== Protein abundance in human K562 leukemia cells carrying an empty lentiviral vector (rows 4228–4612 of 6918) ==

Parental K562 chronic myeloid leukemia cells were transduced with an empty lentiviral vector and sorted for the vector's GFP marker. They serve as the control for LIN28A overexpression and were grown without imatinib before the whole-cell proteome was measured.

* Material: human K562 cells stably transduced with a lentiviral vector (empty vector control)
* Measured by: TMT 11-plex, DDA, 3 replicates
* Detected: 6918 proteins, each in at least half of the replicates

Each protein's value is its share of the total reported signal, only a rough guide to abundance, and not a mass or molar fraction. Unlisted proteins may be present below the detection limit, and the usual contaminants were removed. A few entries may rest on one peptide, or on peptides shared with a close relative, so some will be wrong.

* CTSH [12 ppm]
* AACS [12 ppm]
* C1orf52 [12 ppm]
* DCTN5 [12 ppm]
* EXD2 [12 ppm]
* MAN2A1 [12 ppm]
* SSR3 [12 ppm]
* RASA2 [12 ppm]
* CASTOR2 [12 ppm]
* SIRT5 [12 ppm]
* BLM [12 ppm]
* COA1 [12 ppm]
* TRIM4 [12 ppm]
* LYSMD2 [12 ppm]
* TTC21B [12 ppm]
* COMMD5 [12 ppm]
* CHPT1 [12 ppm]
* ZGPAT [12 ppm]
* STARD3NL [12 ppm]
* UVRAG [12 ppm]
* PCTP [12 ppm]
* HECTD3 [12 ppm]
* ATRIP [12 ppm]
* ENO3 [12 ppm]
* ACOT8 [12 ppm]
* ARAF [12 ppm]
* TRIM38 [12 ppm]
* ZNF525 [12 ppm]
* TOPBP1 [12 ppm]
* WDR81 [12 ppm]
* GAN [12 ppm]
* ABRAXAS2 [12 ppm]
* C1orf50 [12 ppm]
* VARS2 [12 ppm]
* RBM33 [12 ppm]
* STAR [12 ppm]
* CARD9 [12 ppm]
* RBM6 [12 ppm]
* TEX264 [12 ppm]
* DIS3L [12 ppm]
* ARHGAP6 [12 ppm]
* PPM1H [12 ppm]
* ITPR1 [12 ppm]
* CAND2 [12 ppm]
* CPSF4 [12 ppm]
* ABHD12 [12 ppm]
* TCIRG1 [12 ppm]
* KNOP1 [12 ppm]
* ATAD5 [12 ppm]
* RPP14 [12 ppm]
* MGAT1 [12 ppm]
* SYF2 [12 ppm]
* CCNL2 [12 ppm]
* EPHB4 [12 ppm]
* ACBD5 [12 ppm]
* PRKRIP1 [12 ppm]
* UNCX [12 ppm]
* SYNJ2BP [12 ppm]
* UBR1 [12 ppm]
* FDX2 [12 ppm]
* SMARCA2 [12 ppm]
* FAM83A [12 ppm]
* TAOK2 [12 ppm]
* RGS10 [12 ppm]
* PIK3C2A [12 ppm]
* GNAQ [12 ppm]
* NSL1 [12 ppm]
* NRF1 [12 ppm]
* HELLS [12 ppm]
* ACSF2 [12 ppm]
* MTIF3 [12 ppm]
* BRPF1 [12 ppm]
* INTS6 [12 ppm]
* TTC5 [12 ppm]
* PURB [12 ppm]
* RAD9A [12 ppm]
* C19orf47 [12 ppm]
* SULT1A1 [12 ppm]
* ILVBL [12 ppm]
* CPB2 [12 ppm]
* ZNF98 [12 ppm]
* PTRHD1 [12 ppm]
* MT-CO1 [12 ppm]
* RBPJ [12 ppm]
* ECT2 [12 ppm]
* DLG1 [12 ppm]
* THOC7 [12 ppm]
* SLC43A1 [12 ppm]
* DOT1L [12 ppm]
* PHF10 [12 ppm]
* GIT2 [12 ppm]
* UBQLN2 [12 ppm]
* TBC1D24 [12 ppm]
* MRPL50 [12 ppm]
* ANKRD52 [12 ppm]
* XIAP [11 ppm]
* ASDURF [11 ppm]
* MAP3K5 [11 ppm]
* SENP1 [11 ppm]
* TRIM56 [11 ppm]
* MAP3K7 [11 ppm]
* C4orf33 [11 ppm]
* INTS8 [11 ppm]
* USP3 [11 ppm]
* TRIT1 [11 ppm]
* TANGO2 [11 ppm]
* GLE1 [11 ppm]
* BCAP29 [11 ppm]
* SVIP [11 ppm]
* NNMT [11 ppm]
* RAP1GAP [11 ppm]
* RANBP6 [11 ppm]
* ISY1 [11 ppm]
* NUMBL [11 ppm]
* ICA1 [11 ppm]
* FYCO1 [11 ppm]
* ATP7A [11 ppm]
* QPCTL [11 ppm]
* BDP1 [11 ppm]
* PTPN7 [11 ppm]
* FYB1 [11 ppm]
* MRS2 [11 ppm]
* CASP2 [11 ppm]
* SLC30A9 [11 ppm]
* SLC35B2 [11 ppm]
* CABIN1 [11 ppm]
* NBEAL2 [11 ppm]
* TAPT1 [11 ppm]
* AAK1 [11 ppm]
* NSMCE4A [11 ppm]
* ARHGAP12 [11 ppm]
* NAA40 [11 ppm]
* ECD [11 ppm]
* FAM133B [11 ppm]
* ETHE1 [11 ppm]
* QTRT2 [11 ppm]
* MED8 [11 ppm]
* MAPK8IP3 [11 ppm]
* CKAP4 [11 ppm]
* GALNT12 [11 ppm]
* TTK [11 ppm]
* AKAP9 [11 ppm]
* MRPL32 [11 ppm]
* TRADD [11 ppm]
* SCIN [11 ppm]
* CHD7 [11 ppm]
* MEN1 [11 ppm]
* KIAA0319L [11 ppm]
* AMD1 [11 ppm]
* PITPNB [11 ppm]
* FARS2 [11 ppm]
* CHD2 [11 ppm]
* EDARADD [11 ppm]
* LACTB [11 ppm]
* TOM1L1 [11 ppm]
* PNPLA8 [11 ppm]
* WASL [11 ppm]
* FOXK2 [11 ppm]
* ATP5MJ [11 ppm]
* MKNK1 [11 ppm]
* RALGAPB [11 ppm]
* ALKBH6 [11 ppm]
* HAUS8 [11 ppm]
* LNPK [11 ppm]
* AIDA [11 ppm]
* MRPS11 [11 ppm]
* SRBD1 [11 ppm]
* VPS8 [11 ppm]
* CFAP36 [11 ppm]
* CCDC174 [11 ppm]
* ADPGK [11 ppm]
* CNOT2 [11 ppm]
* NADK [11 ppm]
* PHF23 [11 ppm]
* ESRRA [11 ppm]
* MAPKAPK3 [11 ppm]
* RCN1 [11 ppm]
* GATB [11 ppm]
* HSPG2 [11 ppm]
* MRPL21 [11 ppm]
* KIF1B [11 ppm]
* TAF6 [11 ppm]
* THEM6 [11 ppm]
* MAGT1 [11 ppm]
* RELN [11 ppm]
* HAUS5 [11 ppm]
* FUCA2 [11 ppm]
* TXNL4B [11 ppm]
* RCOR3 [11 ppm]
* HIP1 [11 ppm]
* SEMA4C [11 ppm]
* SIGMAR1 [11 ppm]
* D2HGDH [11 ppm]
* SMC6 [11 ppm]
* COX8A [11 ppm]
* DBI [11 ppm]
* SNX4 [11 ppm]
* CHMP6 [11 ppm]
* VSIR [11 ppm]
* DEF6 [11 ppm]
* TRIM11 [11 ppm]
* TUT4 [11 ppm]
* LSR [11 ppm]
* ACAD8 [11 ppm]
* MAGI1 [11 ppm]
* GCFC2 [11 ppm]
* ZNF574 [11 ppm]
* METTL16 [11 ppm]
* POT1 [11 ppm]
* KIF20B [11 ppm]
* DLGAP4 [11 ppm]
* CLTB [11 ppm]
* TYW3 [11 ppm]
* RFK [11 ppm]
* DAP [11 ppm]
* WEE1 [11 ppm]
* KYNU [11 ppm]
* FCHO1 [11 ppm]
* MTM1 [11 ppm]
* COL18A1 [10 ppm]
* HAUS1 [10 ppm]
* MRPL34 [10 ppm]
* TDP1 [10 ppm]
* XXYLT1 [10 ppm]
* RUSF1 [10 ppm]
* C1orf122 [10 ppm]
* MEIS3P1 [10 ppm]
* NDUFAF7 [10 ppm]
* BRAF [10 ppm]
* BPGM [10 ppm]
* N4BP2 [10 ppm]
* ZNF609 [10 ppm]
* EDEM3 [10 ppm]
* ARHGEF7 [10 ppm]
* DUS2 [10 ppm]
* HEXD [10 ppm]
* COX19 [10 ppm]
* WDR41 [10 ppm]
* CIB1 [10 ppm]
* PLIN2 [10 ppm]
* TEX30 [10 ppm]
* FAM32A [10 ppm]
* SNTB2 [10 ppm]
* HEMK2 [10 ppm]
* TSR2 [10 ppm]
* RBM45 [10 ppm]
* LUZP1 [10 ppm]
* CHCHD2P9 [10 ppm]
* TM9SF1 [10 ppm]
* ERGIC1 [10 ppm]
* MRPL51 [10 ppm]
* ABHD5 [10 ppm]
* DIS3L2 [10 ppm]
* UBE2V2 [10 ppm]
* ZFPM1 [10 ppm]
* PHF19 [10 ppm]
* WIPF2 [10 ppm]
* TAF5L [10 ppm]
* COMMD3 [10 ppm]
* FKBP9 [10 ppm]
* PEX5 [10 ppm]
* TAF5 [10 ppm]
* CAMLG [10 ppm]
* KMT2D [10 ppm]
* RAD18 [10 ppm]
* PDK1 [10 ppm]
* RILPL1 [10 ppm]
* SAP130 [10 ppm]
* TGFB1 [10 ppm]
* GORASP1 [10 ppm]
* GPAT3 [10 ppm]
* TSEN34 [10 ppm]
* PHKG2 [10 ppm]
* TMT1A [10 ppm]
* MAN1A2 [10 ppm]
* COQ9 [10 ppm]
* FCHSD1 [10 ppm]
* CBX2 [10 ppm]
* SHOC2 [10 ppm]
* R3HDM4 [10 ppm]
* ERF [10 ppm]
* UBE2J2 [10 ppm]
* SFXN4 [10 ppm]
* ZNG1B [10 ppm]
* CKS1B [10 ppm]
* DNAJC16 [10 ppm]
* UBP1 [10 ppm]
* PET100 [10 ppm]
* MED13L [10 ppm]
* EFR3A [10 ppm]
* SLC25A46 [10 ppm]
* RASSF7 [10 ppm]
* PALM [10 ppm]
* CT55 [10 ppm]
* TMED2 [10 ppm]
* WDR48 [10 ppm]
* COG6 [10 ppm]
* SMG6 [10 ppm]
* PAK4 [10 ppm]
* TAF6L [10 ppm]
* FCSK [10 ppm]
* MRPL35 [10 ppm]
* UBIAD1 [10 ppm]
* MMS22L [10 ppm]
* CHKA [9.9 ppm]
* HMG20B [9.9 ppm]
* TMEM38B [9.9 ppm]
* RABGAP1 [9.9 ppm]
* PIP4P2 [9.9 ppm]
* TRAPPC9 [9.9 ppm]
* CARNMT1 [9.9 ppm]
* PARS2 [9.9 ppm]
* B3GNT2 [9.9 ppm]
* NDUFAF6 [9.9 ppm]
* SLC43A3 [9.9 ppm]
* SNX11 [9.9 ppm]
* CFDP1 [9.9 ppm]
* MTHFS [9.8 ppm]
* ERO1B [9.8 ppm]
* FBXL12 [9.8 ppm]
* ROR2 [9.8 ppm]
* C11orf54 [9.8 ppm]
* HNMT [9.8 ppm]
* PTCD2 [9.8 ppm]
* MICAL3 [9.8 ppm]
* MYL6B [9.7 ppm]
* BCKDHA [9.7 ppm]
* ARAP3 [9.7 ppm]
* BAP1 [9.7 ppm]
* ECSIT [9.7 ppm]
* DCAF6 [9.7 ppm]
* COX7C [9.7 ppm]
* DNAAF2 [9.7 ppm]
* MAU2 [9.7 ppm]
* CHD3 [9.7 ppm]
* DDHD2 [9.7 ppm]
* PPT2 [9.7 ppm]
* NR2C2AP [9.7 ppm]
* UQCR11 [9.6 ppm]
* MIIP [9.6 ppm]
* SEC23A [9.6 ppm]
* SLC25A32 [9.6 ppm]
* EAF1 [9.6 ppm]
* SRGAP2 [9.6 ppm]
* CEP250 [9.6 ppm]
* POLE3 [9.6 ppm]
* PUM2 [9.6 ppm]
* ERGIC2 [9.6 ppm]
* TCAF2 [9.6 ppm]
* GPATCH11 [9.6 ppm]
* SETDB1 [9.6 ppm]
* KLHDC4 [9.6 ppm]
* PTPN9 [9.6 ppm]
* XPNPEP3 [9.5 ppm]
* TRIM65 [9.5 ppm]
* APPL1 [9.5 ppm]
* PXK [9.5 ppm]
* GLUD2 [9.5 ppm]
* ARHGAP21 [9.5 ppm]
* REL [9.5 ppm]
* MOSPD2 [9.5 ppm]
* TANGO6 [9.5 ppm]
* GSK3B [9.5 ppm]
* ACTR6 [9.5 ppm]
* USP28 [9.5 ppm]
* RAB4B [9.5 ppm]
* CASP3 [9.5 ppm]
* KCNH2 [9.4 ppm]
* OSBPL3 [9.4 ppm]
* MAGEA12 [9.4 ppm]
* PPFIA1 [9.4 ppm]
* STX17 [9.4 ppm]
* SUDS3 [9.4 ppm]
* SIRT3 [9.4 ppm]
* DNAJC12 [9.4 ppm]
* AKAP11 [9.4 ppm]
* CMPK2 [9.4 ppm]
* PPP2R5C [9.4 ppm]
* ARFGEF2 [9.4 ppm]
* BRD3 [9.4 ppm]
* MTMR9 [9.4 ppm]
* ZC3H7A [9.4 ppm]
* PKN2 [9.4 ppm]
* ATF7IP [9.4 ppm]
* MCRS1 [9.4 ppm]